Usb1 – U6 snRNA phosphodiesterase 1 in Mus musculus

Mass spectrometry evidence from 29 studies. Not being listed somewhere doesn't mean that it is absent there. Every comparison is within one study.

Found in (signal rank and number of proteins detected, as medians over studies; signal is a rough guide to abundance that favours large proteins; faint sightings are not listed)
• spinal cord stem cell cultures  no. 530 of 7700 (1 study)
• tendon  no. 1200 of 2300 (1 study)
• Th2 cells  no. 3100 of 7200 (1 study)
• B cells  no. 3800 of 7500 (1 study)
• bone marrow-derived macrophages  no. 3800 of 6400 (2 studies, 3700 to 3900)
• spinal cord macrophages  no. 4800 of 8400 (1 study)
• blood myeloid cells  no. 4100 of 6000 (1 study)
• splenic red pulp macrophages  no. 4200 of 6400 (1 study)
• bone marrow inflammatory monocytes  no. 4500 of 6700 (1 study)
• CD8+ T cells  no. 4600 of 6800 (2 studies, 4500 to 4700)
• peritoneal macrophages  no. 4600 of 6800 (1 study)
• MIN6 cells  no. 5200 of 8300 (1 study)
• CD4+ T cells  no. 5000 of 7600 (2 studies)
• colon  no. 5500 of 8800 (1 study)
• BV-2 cells  no. 5400 of 8100 (1 study)
• testis  no. 5800 of 8900 (2 studies, 4800 to 6700)
• liver  no. 6100 of 8900 (2 studies, 4900 to 7300)
• kidney  no. 7300 of 11000 (1 study)

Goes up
• MYCi361 vs untreated, both activated, in primary B cells from mouse lymph nodes: 1.6x (n=3)
• TLR9 ligand added vs none, in wild-type B cells stimulated with anti-IgM and anti-CD40, in splenic CD23+ B cells from mice, purified and stimulated in vitro: 1.5x (n=4)
• TLR9 ligand added vs none, in Rock1 knockout B cells stimulated with anti-IgM and anti-CD40, in splenic CD23+ B cells from mice, purified and stimulated in vitro: 1.5x (n=4)
• SGC-0946 vs DMSO, in mouse CD8 T cells activated and expanded in culture for 8 days: 1.5x (n=4)
• LPS (24 h) vs untreated, in Kdm5b knockout cells, in immortalized adult-derived mouse microglial (IMG) cells: 1.6x (n=3)
• LPS (100 ng/ml, 24 h) vs untrained, in macrophages differentiated in culture from mouse Hoxb8 progenitors with M-CSF: 2.6x (n=4)
• poly(I:C) (10 µg/ml, 24 h) vs untrained, in macrophages differentiated in culture from mouse Hoxb8 progenitors with M-CSF: 2.2x (n=4)
• IFN-γ and LPS (24 h) vs untreated, in mouse RAW264.7 macrophage cell line: 3.3x (n=3, technical repeats)

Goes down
• activated vs naive, in primary B cells from mouse lymph nodes: 2.6x (n=3)
• LPS and IL-4 (24 h) vs naive, in CD19+ B cells sorted from lymph nodes of adult C57BL/6 mice: 1.9x (n=3)
• anti-CD40 (40 h) vs naive, in B cells purified from lymph nodes of adult C57BL/6 mice: 2.4x (n=3)
• anti-CD40 + IL-4 (40 h) vs naive, in B cells purified from lymph nodes of adult C57BL/6 mice: 4.3x (n=3)
• anti-IgM (40 h) vs naive, in B cells purified from lymph nodes of adult C57BL/6 mice: 4.1x (n=3)
• anti-IgM + anti-CD40 (40 h) vs naive, in B cells purified from lymph nodes of adult C57BL/6 mice: 4.9x (n=3); this study has 2 more such comparisons
• 4 weeks vs 1 week of age, in brain of C57BL/6J mice: 3.3x (n=9)
• 4 weeks vs 1 week of age, in kidney of C57BL/6J mice: 1.6x (n=10)
• Psmb7 knockout vs ROSA control knockout, both stimulated with LPS, in RAW264.7-Dox-Cas9 mouse macrophage cells with Cas9 induced by doxycycline: 1.9x (n=3)

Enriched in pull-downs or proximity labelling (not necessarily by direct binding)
• UV-crosslinked vs non-crosslinked oligo-dT pull-down, normoxia, in oligo-dT pull-downs of mRNA-bound proteins from mouse mIMCD-3 cells: 2.1x (n=4)